== ASRGL1, Isoaspartyl peptidase/L-asparaginase in Macaca fascicularis [Q4R7U8] ==

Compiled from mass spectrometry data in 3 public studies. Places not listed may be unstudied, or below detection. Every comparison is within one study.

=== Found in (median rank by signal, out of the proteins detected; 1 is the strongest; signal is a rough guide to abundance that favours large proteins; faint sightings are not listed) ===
- sperm  #83 of 1500 (1 study)
- spinal cord  #760 of 5200 (1 study)
- cerebral cortex  #1100 of 5300 (1 study)

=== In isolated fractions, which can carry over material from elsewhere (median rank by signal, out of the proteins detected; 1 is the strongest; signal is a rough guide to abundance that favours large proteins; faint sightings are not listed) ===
- cerebral cortex, synaptosomes  #880 of 7900 (1 study)